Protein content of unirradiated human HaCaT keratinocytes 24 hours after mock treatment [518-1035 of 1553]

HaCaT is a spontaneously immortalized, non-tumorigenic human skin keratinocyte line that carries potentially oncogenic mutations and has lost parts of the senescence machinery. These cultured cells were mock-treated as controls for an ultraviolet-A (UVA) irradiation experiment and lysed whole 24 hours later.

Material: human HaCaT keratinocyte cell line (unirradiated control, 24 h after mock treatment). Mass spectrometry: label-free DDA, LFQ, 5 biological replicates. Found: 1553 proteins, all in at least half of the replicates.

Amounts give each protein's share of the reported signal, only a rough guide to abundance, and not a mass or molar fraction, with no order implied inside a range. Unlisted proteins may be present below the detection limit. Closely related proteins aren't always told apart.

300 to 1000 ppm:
symbol	name
ACOT7	Cytosolic acyl coenzyme A thioester hydrolase
ACTL6A	Actin-like protein 6A
ALYREF	THO complex subunit 4
ANXA3	Annexin A3
ANXA7	Annexin A7
APEX1	DNA repair nuclease/redox regulator APEX1
ARCN1	Coatomer subunit delta
BUB3	Mitotic checkpoint protein BUB3
CUTA	Protein CutA
CYCS	Cytochrome c
DDT/DDTL	D-dopachrome decarboxylase
DDX21	Nucleolar RNA helicase 2
EIF1AX/EIF1AY	Eukaryotic translation initiation factor 1A, X-chromosomal
EIF2S2	Eukaryotic translation initiation factor 2 subunit 2
FKBP3	Peptidyl-prolyl cis-trans isomerase FKBP3
GSR	Glutathione reductase, mitochondrial
GSTO1	Glutathione S-transferase omega-1
H2AZ2/H2AZ1	Histone H2A.V
JPT2	Jupiter microtubule associated homolog 2
KPNB1	Importin subunit beta-1
LMNB2	Lamin-B2
MAGOH	Protein mago nashi homolog
MTAP	S-methyl-5'-thioadenosine phosphorylase
NIBAN2	Protein Niban 2
OSTF1	Osteoclast-stimulating factor 1
PARP1	Poly [ADP-ribose] polymerase 1
PDIA6	Protein disulfide-isomerase A6
PIR	Pirin
PRPS2	Ribose-phosphate pyrophosphokinase 2
PSMC4	26S proteasome regulatory subunit 6B
PSMD14	26S proteasome non-ATPase regulatory subunit 14
PSMD3	26S proteasome non-ATPase regulatory subunit 3
PUF60	Poly(U)-binding-splicing factor PUF60
RANGAP1	Ran GTPase-activating protein 1
SF3B3	Splicing factor 3B subunit 3
TARS1	Threonine--tRNA ligase 1, cytoplasmic
USP5	Ubiquitin carboxyl-terminal hydrolase 5
YBX3	Y-box-binding protein 3

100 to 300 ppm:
symbol	protein
ABCE1	ATP-binding cassette sub-family E member 1
ACIN1	Apoptotic chromatin condensation inducer in the nucleus
ACLY	ATP-citrate synthase
ACP1	Low molecular weight phosphotyrosine protein phosphatase
ACTR1A/ACTR1B	Alpha-centractin
ACTR2	Actin-related protein 2
ADH5	Alcohol dehydrogenase class-3
ADISSP	Adipose-secreted signaling protein
ADK	Adenosine kinase
ADRM1	Proteasomal ubiquitin receptor ADRM1
ADSS2	Adenylosuccinate synthetase isozyme 2
AFAP1L2	Actin filament-associated protein 1-like 2
AHNAK2	Protein AHNAK2
AIMP1	Aminoacyl tRNA synthase complex-interacting multifunctional protein 1
AIMP2	Aminoacyl tRNA synthase complex-interacting multifunctional protein 2
AKR1A1	Aldo-keto reductase family 1 member A1
AKR1B1	Aldo-keto reductase family 1 member B1
AKR1C2	Aldo-keto reductase family 1 member C2
ANLN	Anillin
ANP32E	Acidic leucine-rich nuclear phosphoprotein 32 family member E
ANXA11	Annexin A11
AP2B1	AP-2 complex subunit beta
APEH	Acylamino-acid-releasing enzyme
API5	Apoptosis inhibitor 5
ARF4	ADP-ribosylation factor 4
ARF5	ADP-ribosylation factor 5
ARHGAP1	Rho GTPase-activating protein 1
ARPC1B	Actin-related protein 2/3 complex subunit 1B
ARPC2	Actin-related protein 2/3 complex subunit 2
ARPC3	Actin-related protein 2/3 complex subunit 3
ARPC5	Actin-related protein 2/3 complex subunit 5
ARPC5L	Actin-related protein 2/3 complex subunit 5-like protein
ATP1A1	Sodium/potassium-transporting ATPase subunit alpha-1
ATP5PF	ATP synthase peripheral stalk subunit F6, mitochondrial
ATP6V1A	V-type proton ATPase catalytic subunit A
ATP6V1G1	V-type proton ATPase subunit G 1
ATXN2L	Ataxin-2-like protein
BAG3	BAG family molecular chaperone regulator 3
BAIAP2	BAR/IMD domain-containing adapter protein 2
BCAS2	Pre-mRNA-splicing factor SPF27
BCCIP	BRCA2 and CDKN1A-interacting protein
BCLAF1	Bcl-2-associated transcription factor 1
BID	BH3-interacting domain death agonist
BLVRB	Flavin reductase (NADPH)
BOP1	Ribosome biogenesis protein BOP1
BRIX1	Ribosome biogenesis protein BRX1 homolog
BTF3L4	Transcription factor BTF3 homolog 4
C1QBP	Complement component 1 Q subcomponent-binding protein, mitochondrial
CALU	Calumenin
CAND1	Cullin-associated NEDD8-dissociated protein 1
CAPG	Macrophage-capping protein
CAPN1	Calpain-1 catalytic subunit
CAPN2	Calpain-2 catalytic subunit
CAPZA2	F-actin-capping protein subunit alpha-2
CARHSP1	Calcium-regulated heat-stable protein 1
CARS1	Cysteine--tRNA ligase, cytoplasmic
CAT	Catalase
CAVIN3	Caveolae-associated protein 3
CBR1	Carbonyl reductase [NADPH] 1
CBR3	Carbonyl reductase [NADPH] 3
CCAR2	Cell cycle and apoptosis regulator protein 2
CCDC6	Coiled-coil domain-containing protein 6
CCDC86	Coiled-coil domain-containing protein 86
CD109	CD109 antigen
CD2BP2	CD2 antigen cytoplasmic tail-binding protein 2
CDA	Cytidine deaminase
CDC42	Cell division control protein 42 homolog
CDK1	Cyclin-dependent kinase 1
CHLSN	Protein cholesin
CHMP4B	Charged multivesicular body protein 4b
CHTOP	Chromatin target of PRMT1 protein
CIAPIN1	Anamorsin
CIRBP	Cold-inducible RNA-binding protein
CKS1B	Cyclin-dependent kinases regulatory subunit 1
CLIC4	Chloride intracellular channel protein 4
CLTB	Clathrin light chain B
CNDP2	Cytosolic non-specific dipeptidase
CNN3	Calponin-3
CNPY2	Protein canopy homolog 2
COPA	Coatomer subunit alpha
COPB1	Coatomer subunit beta
COPB2	Coatomer subunit beta'
COPE	Coatomer subunit epsilon
COPG1	Coatomer subunit gamma-1
COPS3	COP9 signalosome complex subunit 3
CORO1B	Coronin-1B
COX5A	Cytochrome c oxidase subunit 5A, mitochondrial
CPNE1	Copine-1
CPSF6	Cleavage and polyadenylation specificity factor subunit 6
CRABP2	Cellular retinoic acid-binding protein 2
CS	Citrate synthase, mitochondrial
CSDE1	Cold shock domain-containing protein E1
CSTB	Cystatin-B
CSTF1	Cleavage stimulation factor subunit 1
CSTF2	Cleavage stimulation factor subunit 2
CTNNB1	Catenin beta-1
CTPS1	CTP synthase 1
CTSB	Cathepsin B
CYB5A	Cytochrome b5
DARS1	Aspartate--tRNA ligase, cytoplasmic
DBNL	Drebrin-like protein
DCTN2	Dynactin subunit 2
DCTPP1	dCTP pyrophosphatase 1
DDX18	ATP-dependent RNA helicase DDX18
DDX27	Probable ATP-dependent RNA helicase DDX27
DDX46	Probable ATP-dependent RNA helicase DDX46
DDX6	Probable ATP-dependent RNA helicase DDX6
DEK	Protein DEK
DHX15	ATP-dependent RNA helicase DHX15
DIAPH1	Protein diaphanous homolog 1
DKC1	H/ACA ribonucleoprotein complex subunit DKC1
DNAJA1	DnaJ homolog subfamily A member 1
DNAJC7	DnaJ homolog subfamily C member 7
DNAJC8	DnaJ homolog subfamily C member 8
DNAJC9	DnaJ homolog subfamily C member 9
DPP3	Dipeptidyl peptidase 3
DPY30	Protein dpy-30 homolog
DPYSL2	Dihydropyrimidinase-related protein 2
DPYSL3	Dihydropyrimidinase-related protein 3
DSG2	Desmoglein-2
DYNC1H1	Cytoplasmic dynein 1 heavy chain 1
DYNC1I2	Cytoplasmic dynein 1 intermediate chain 2
DYNLRB1	Dynein light chain roadblock-type 1
EBNA1BP2	Probable rRNA-processing protein EBP2
EFHD2	EF-hand domain-containing protein D2
EFTUD2	116 kDa U5 small nuclear ribonucleoprotein component
EHD1	EH domain-containing protein 1
EHD2	EH domain-containing protein 2
EHD4	EH domain-containing protein 4
EIF2A	Eukaryotic translation initiation factor 2A
EIF2AK2	Interferon-induced, double-stranded RNA-activated protein kinase
EIF3D	Eukaryotic translation initiation factor 3 subunit D
EIF3E	Eukaryotic translation initiation factor 3 subunit E
EIF3F	Eukaryotic translation initiation factor 3 subunit F
EIF3K	Eukaryotic translation initiation factor 3 subunit K
EIF3L	Eukaryotic translation initiation factor 3 subunit L
EIF4A3	Eukaryotic initiation factor 4A-III
EIF5B	Eukaryotic translation initiation factor 5B
ELAC2	Zinc phosphodiesterase ELAC protein 2
ELAVL1	ELAV-like protein 1
ELOB	Elongin-B
ELOC	Elongin-C
ENSA	Alpha-endosulfine
EPB41L1	Band 4.1-like protein 1
EPRS1	Bifunctional glutamate/proline--tRNA ligase
EPS8L2	Epidermal growth factor receptor kinase substrate 8-like protein 2
ERP29	Endoplasmic reticulum resident protein 29
ERP44	Endoplasmic reticulum resident protein 44
ETF1	Eukaryotic peptide chain release factor subunit 1
EVPL	Envoplakin
EXOSC6	Exosome complex component MTR3
EXOSC7	Exosome complex component RRP42
FABP5	Fatty acid-binding protein 5
FAM120A	Constitutive coactivator of PPAR-gamma-like protein 1
FAM83H	Protein FAM83H
FARSA	Phenylalanine--tRNA ligase alpha subunit
FARSB	Phenylalanine--tRNA ligase beta subunit
FDPS	Farnesyl pyrophosphate synthase
FEN1	Flap endonuclease 1
FHL2	Four and a half LIM domains protein 2
FLG	Filaggrin
FUBP3	Far upstream element-binding protein 3
G3BP2	Ras GTPase-activating protein-binding protein 2
G6PD	Glucose-6-phosphate 1-dehydrogenase
GANAB	Neutral alpha-glucosidase AB
GAR1	H/ACA ribonucleoprotein complex subunit 1
GET3	ATPase GET3
GLO1	Lactoylglutathione lyase
GLOD4	Glyoxalase domain-containing protein 4
GNAS	Guanine nucleotide-binding protein G(s) subunit alpha isoforms short
GNB1	Guanine nucleotide-binding protein G(I)/G(S)/G(T) subunit beta-1
GNB2	Guanine nucleotide-binding protein G(I)/G(S)/G(T) subunit beta-2
GNPDA1	Glucosamine-6-phosphate deaminase 1
GOT2	Aspartate aminotransferase, mitochondrial
GRN	Progranulin
GRWD1	Glutamate-rich WD repeat-containing protein 1
GSN	Gelsolin
GSPT1	Eukaryotic peptide chain release factor GTP-binding subunit ERF3A
GSS	Glutathione synthetase
GTF2F1	General transcription factor IIF subunit 1
H1-0	Histone H1.0
H1-10	Histone H1.10
HAT1	Histone acetyltransferase type B catalytic subunit
HCFC1	Host cell factor 1
HDAC1	Histone deacetylase 1
HDLBP	Vigilin
HLA-A	HLA class I histocompatibility antigen, A alpha chain
HMGB3	High mobility group protein B3
HMGN2	Non-histone chromosomal protein HMG-17
HNRNPR	Heterogeneous nuclear ribonucleoprotein R
HNRNPUL1	Heterogeneous nuclear ribonucleoprotein U-like protein 1
HSD17B4	Peroxisomal multifunctional enzyme type 2
HSPA9	Stress-70 protein, mitochondrial
HTATSF1	17S U2 SnRNP complex component HTATSF1
HYOU1	Hypoxia up-regulated protein 1
HYPK	Huntingtin-interacting protein K
IARS1	Isoleucine--tRNA ligase, cytoplasmic
IFI16	Gamma-interferon-inducible protein 16
IFIT3	Interferon-induced protein with tetratricopeptide repeats 3
IL1RN	Interleukin-1 receptor antagonist protein
IPO4	Importin-4
IPO5	Importin-5
IPO7	Importin-7
IRF6	Interferon regulatory factor 6
ITGA6	Integrin alpha-6
ITGB4	Integrin beta-4
ITPA	Inosine triphosphate pyrophosphatase
IVL	Involucrin
KCTD12	BTB/POZ domain-containing protein KCTD12
KIF5B	Kinesin-1 heavy chain
KPNA3	Importin subunit alpha-4
KPNA4	Importin subunit alpha-3
KRT4	Keratin, type II cytoskeletal 4
LAD1	Ladinin-1
LARP1	La-related protein 1
LGALS3	Galectin-3
LGALS7	Galectin-7
LRRFIP1	Leucine-rich repeat flightless-interacting protein 1
LSM7	U6 snRNA-associated Sm-like protein LSm7
LSM8	U6 snRNA-associated Sm-like protein LSm8
LTA4H	Leukotriene A-4 hydrolase
LUC7L2	Putative RNA-binding protein Luc7-like 2
LYPLA1	Acyl-protein thioesterase 1
LYPLA2	Acyl-protein thioesterase 2
MAP2K1	Dual specificity mitogen-activated protein kinase kinase 1
MAP4	Microtubule-associated protein 4
MAPK1	Mitogen-activated protein kinase 1
MARS1	Methionine--tRNA ligase, cytoplasmic
MAT2B	Methionine adenosyltransferase 2 subunit beta
MBNL1	Muscleblind-like protein 1
MCM2	DNA replication licensing factor MCM2
MCM3	DNA replication licensing factor MCM3
MCM5	DNA replication licensing factor MCM5
MCM6	DNA replication licensing factor MCM6
MCM7	DNA replication licensing factor MCM7
MCTS1	Malignant T-cell-amplified sequence 1
MESD	LRP chaperone MESD
METAP2	Methionine aminopeptidase 2
MISP	Mitotic interactor and substrate of PLK1
MIX23	Protein MIX23
MRTO4	mRNA turnover protein 4 homolog
MTA2	Metastasis-associated protein MTA2
MTPN	Myotrophin
MVP	Major vault protein
MYBBP1A	Myb-binding protein 1A
MYCBP	c-Myc-binding protein
MYDGF	Myeloid-derived growth factor
MYG1	MYG1 exonuclease
MYO1B	Unconventional myosin-Ib
MYO1C	Unconventional myosin-Ic
NANS	N-acetylneuraminate-9-phosphate synthase
NAP1L4	Nucleosome assembly protein 1-like 4
NAT10	RNA cytidine acetyltransferase
NCAPH	Condensin complex subunit 2
NCBP1	Nuclear cap-binding protein subunit 1
NCOA5	Nuclear receptor coactivator 5
NHERF1	Na(+)/H(+) exchange regulatory cofactor NHE-RF1
NHP2	H/ACA ribonucleoprotein complex subunit 2
NIT2	Omega-amidase NIT2
NMT1	Glycylpeptide N-tetradecanoyltransferase 1
NOP2	28S rRNA (cytosine(4447)-C(5))-methyltransferase
NOP56	Nucleolar protein 56
NOP58	Nucleolar protein 58
NPC2	NPC intracellular cholesterol transporter 2
NPEPPS	Puromycin-sensitive aminopeptidase
NQO1	NAD(P)H dehydrogenase [quinone] 1
NUDT21	Cleavage and polyadenylation specificity factor subunit 5
NUDT5	ADP-sugar pyrophosphatase
NUFIP2	FMR1-interacting protein NUFIP2
NUP50	Nuclear pore complex protein Nup50
NUP62	Nuclear pore glycoprotein p62
NUP88	Nuclear pore complex protein Nup88
NUP93	Nuclear pore complex protein Nup93
NUP98	Nuclear pore complex protein Nup98-Nup96
NUTF2	Nuclear transport factor 2
NXN	Nucleoredoxin
OGFOD1	Prolyl 3-hydroxylase OGFOD1
PABPN1	Polyadenylate-binding protein 2
PACSIN2	Protein kinase C and casein kinase substrate in neurons protein 2
PAFAH1B1	Platelet-activating factor acetylhydrolase IB subunit beta
PAFAH1B3	Platelet-activating factor acetylhydrolase IB subunit alpha1
PAK2	Serine/threonine-protein kinase PAK 2
PBK	Lymphokine-activated killer T-cell-originated protein kinase
PCMT1	Protein-L-isoaspartate(D-aspartate) O-methyltransferase
PCNP	PEST proteolytic signal-containing nuclear protein
PCYT1A	Choline-phosphate cytidylyltransferase A
PDCD5	Programmed cell death protein 5
PDIA4	Protein disulfide-isomerase A4
PDLIM4	PDZ and LIM domain protein 4
PDLIM7	PDZ and LIM domain protein 7
PDXK	Pyridoxal kinase
PEA15	Astrocytic phosphoprotein PEA-15
PES1	Pescadillo homolog
PFAS	Phosphoribosylformylglycinamidine synthase
PFDN6	Prefoldin subunit 6
PFKL	ATP-dependent 6-phosphofructokinase, liver type
PGLS	6-phosphogluconolactonase
PHB2	Prohibitin-2
PHPT1	14 kDa phosphohistidine phosphatase
PIN1	Peptidyl-prolyl cis-trans isomerase NIMA-interacting 1
PIN4	Peptidyl-prolyl cis-trans isomerase NIMA-interacting 4
PITPNB	Phosphatidylinositol transfer protein beta isoform
PKP1	Plakophilin-1
PKP3	Plakophilin-3
PML	Protein PML
PNN	Pinin
PNP	Purine nucleoside phosphorylase
POLR2C	DNA-directed RNA polymerase II subunit RPB3
PPIL1	Peptidyl-prolyl cis-trans isomerase-like 1
PPL	Periplakin
PPM1G	Protein phosphatase 1G
PPME1	Protein phosphatase methylesterase 1
PPP1CB	Serine/threonine-protein phosphatase PP1-beta catalytic subunit
PPP2CA	Serine/threonine-protein phosphatase 2A catalytic subunit alpha isoform
PPP2R2A	Serine/threonine-protein phosphatase 2A 55 kDa regulatory subunit B alpha isoform
PQBP1	Polyglutamine-binding protein 1
PRDX3	Thioredoxin-dependent peroxide reductase, mitochondrial
PRDX4	Peroxiredoxin-4
PRMT1	Protein arginine N-methyltransferase 1
PRMT5	Protein arginine N-methyltransferase 5
PRPF40A	Pre-mRNA-processing factor 40 homolog A
PRPF8	Pre-mRNA-processing-splicing factor 8
PSMB3	Proteasome subunit beta type-3
PSMB8	Proteasome subunit beta type-8
PSMC1	26S proteasome regulatory subunit 4
PSMC2	26S proteasome regulatory subunit 7
PSMD1	26S proteasome non-ATPase regulatory subunit 1
PSMD11	26S proteasome non-ATPase regulatory subunit 11
PSMD12	26S proteasome non-ATPase regulatory subunit 12
PSMD13	26S proteasome non-ATPase regulatory subunit 13
PSMD6	26S proteasome non-ATPase regulatory subunit 6
PSMD7	26S proteasome non-ATPase regulatory subunit 7
PSME3	Proteasome activator complex subunit 3
PTBP3	Polypyrimidine tract-binding protein 3
PTPA	Serine/threonine-protein phosphatase 2A activator
PURB	Transcriptional regulator protein Pur-beta
PXN	Paxillin
PYCARD	Apoptosis-associated speck-like protein containing a CARD
PYGB	Glycogen phosphorylase, brain form
QARS1	Glutamine--tRNA ligase
RAB11A/RAB11B	Ras-related protein Rab-11A
RAB14	Ras-related protein Rab-14
RAB1B/RAB1C	Ras-related protein Rab-1B
RAC1/RAC3	Ras-related C3 botulinum toxin substrate 1
RAE1	mRNA export factor RAE1
RARS1	Arginine--tRNA ligase, cytoplasmic
RBM14	RNA-binding protein 14
RBM25	RNA-binding protein 25
RBM39	RNA-binding protein 39
RBM4	RNA-binding protein 4
RCC1	Regulator of chromosome condensation
RCN1	Reticulocalbin-1
RDX	Radixin
RHOA	Transforming protein RhoA
RNPEP	Aminopeptidase B
RNPS1	RNA-binding protein with serine-rich domain 1
RPA2	Replication protein A 32 kDa subunit
RPA3	Replication protein A 14 kDa subunit
RPRD1B	Regulation of nuclear pre-mRNA domain-containing protein 1B
RPS29	Small ribosomal subunit protein uS14
RRM1	Ribonucleoside-diphosphate reductase large subunit
RSU1	Ras suppressor protein 1
S100A13	Protein S100-A13
S100A14	Protein S100-A14
SAFB	Scaffold attachment factor B1
SAFB2	Scaffold attachment factor B2
SAR1A	Small COPII coat GTPase SAR1A
SARG	Specifically androgen-regulated gene protein
SARNP	SAP domain-containing ribonucleoprotein
SARS1	Serine--tRNA ligase, cytoplasmic
SBDS	Ribosome maturation protein SBDS
SCFD1	Sec1 family domain-containing protein 1
SEC13	Protein SEC13 homolog
SEC16A	Protein transport protein Sec16A
SEPTIN11	Septin-11
SEPTIN2	Septin-2
SEPTIN9	Septin-9
SERPINB1	Leukocyte elastase inhibitor
SERPINB13	Serpin B13
SF3A1	Splicing factor 3A subunit 1
SF3A2	Splicing factor 3A subunit 2
SF3A3	Splicing factor 3A subunit 3
SF3B1	Splicing factor 3B subunit 1
SF3B4	Splicing factor 3B subunit 4
SF3B6	Splicing factor 3B subunit 6
SGTA	Small glutamine-rich tetratricopeptide repeat-containing protein alpha
SH3GLB2	Endophilin-B2
SKIC8	Superkiller complex protein 8
SLC7A5	Large neutral amino acids transporter small subunit 1
SMC4	Structural maintenance of chromosomes protein 4
SMS	Spermine synthase
SNRNP200	U5 small nuclear ribonucleoprotein 200 kDa helicase
SNRNP40	U5 small nuclear ribonucleoprotein 40 kDa protein
SNRNP70	U1 small nuclear ribonucleoprotein 70 kDa
SNRPA	U1 small nuclear ribonucleoprotein A
SNRPA1	U2 small nuclear ribonucleoprotein A'
SNRPC	U1 small nuclear ribonucleoprotein C
SNRPG/SNRPGP15	Small nuclear ribonucleoprotein G
SNW1	SNW domain-containing protein 1
SPATS2L	SPATS2-like protein
SPTBN1	Spectrin beta chain, non-erythrocytic 1
SRI	Sorcin
SRM	Spermidine synthase
SRRM1	Serine/arginine repetitive matrix protein 1
SRRM2	Serine/arginine repetitive matrix protein 2
SRSF10	Serine/arginine-rich splicing factor 10
SRSF11	Serine/arginine-rich splicing factor 11
SRSF9	Serine/arginine-rich splicing factor 9
STAT3	Signal transducer and activator of transcription 3
STAU1	Double-stranded RNA-binding protein Staufen homolog 1
STK24	Serine/threonine-protein kinase 24
SUMO1/SUMO1P1	Small ubiquitin-related modifier 1
SUPT16H	FACT complex subunit SPT16
SZRD1	SUZ RNA-binding domain-containing
TARDBP	TAR DNA-binding protein 43
TAX1BP3	Tax1-binding protein 3
TBL1XR1	F-box-like/WD repeat-containing protein TBL1XR1
TCOF1	Treacle protein
TES	Testin
TFG	Protein TFG
THOP1	Thimet oligopeptidase
THRAP3	Thyroid hormone receptor-associated protein 3
TIMM13	Mitochondrial import inner membrane translocase subunit Tim13
TJP1	Tight junction protein 1
TK1	Thymidine kinase, cytosolic
TMOD3	Tropomodulin-3
TMPO	Lamina-associated polypeptide 2, isoform alpha
TNC	Tenascin
TNKS1BP1	182 kDa tankyrase-1-binding protein
TNPO1	Transportin-1
TOM1L2	TOM1-like protein 2
TOMM34	Mitochondrial import receptor subunit TOM34
TPD52	Tumor protein D52
TPM1	Tropomyosin alpha-1 chain
TPR	Nucleoprotein TPR
TRA2A	Transformer-2 protein homolog alpha
TRIM25	E3 ubiquitin/ISG15 ligase TRIM25
TRIP6	Thyroid receptor-interacting protein 6
TRMT112	Multifunctional methyltransferase subunit TRM112-like protein
TSN	Translin
TTC1	Tetratricopeptide repeat protein 1
TTLL12	Tubulin--tyrosine ligase-like protein 12
TUBB2B	Tubulin beta-2B chain
TUFM	Elongation factor Tu, mitochondrial
TXNDC5	Thioredoxin domain-containing protein 5
TXNRD1	Thioredoxin reductase 1, cytoplasmic
UBA5	Ubiquitin-like modifier-activating enzyme 5
UBAP2L	Ubiquitin-associated protein 2-like
UBE2C	Ubiquitin-conjugating enzyme E2 C
UBE2I	SUMO-conjugating enzyme UBC9
UBE2L3	Ubiquitin-conjugating enzyme E2 L3
UBE2N/UBE2NL	Ubiquitin-conjugating enzyme E2 N
UBE2V1	Ubiquitin-conjugating enzyme E2 variant 1
UBXN1	UBX domain-containing protein 1
UCHL3	Ubiquitin carboxyl-terminal hydrolase isozyme L3
UFM1	Ubiquitin-fold modifier 1
UGP2	UTP--glucose-1-phosphate uridylyltransferase
UPF1	Regulator of nonsense transcripts 1
UPP1	Uridine phosphorylase 1
USP7	Ubiquitin carboxyl-terminal hydrolase 7
VARS1	Valine--tRNA ligase
VASP	Vasodilator-stimulated phosphoprotein
VBP1	Prefoldin subunit 3
VDAC1	Non-selective voltage-gated ion channel VDAC1
VDAC2	Non-selective voltage-gated ion channel VDAC2
VPS26A	Vacuolar protein sorting-associated protein 26A
VPS29	Vacuolar protein sorting-associated protein 29
VPS35	Vacuolar protein sorting-associated protein 35
VPS4B	Vacuolar protein sorting-associated protein 4B
WDR1	WD repeat-containing protein 1
WDR12	Ribosome biogenesis protein WDR12
WDR5	WD repeat-containing protein 5
XPO1	Exportin-1
XRN2	5'-3' exoribonuclease 2
YAP1	Transcriptional coactivator YAP1
YARS1	Tyrosine--tRNA ligase, cytoplasmic
ZC3HAV1	Zinc finger CCCH-type antiviral protein 1
ZNF207	BUB3-interacting and GLEBS motif-containing protein ZNF207
ZNRD2	Protein ZNRD2
ZYX	Zyxin